# LOC100807267 Uncharacterized protein, Glycine max [I1KZJ0]

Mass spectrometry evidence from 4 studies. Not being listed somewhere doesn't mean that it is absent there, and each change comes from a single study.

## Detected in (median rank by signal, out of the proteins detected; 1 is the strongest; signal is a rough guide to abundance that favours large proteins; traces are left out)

* root  no. 140 of 5500 (1 study)
* radicle  no. 230 of 3100 (1 study)
* tofu  no. 400 of 1300 (1 study)
* leaf  no. 640 of 1900 (1 study)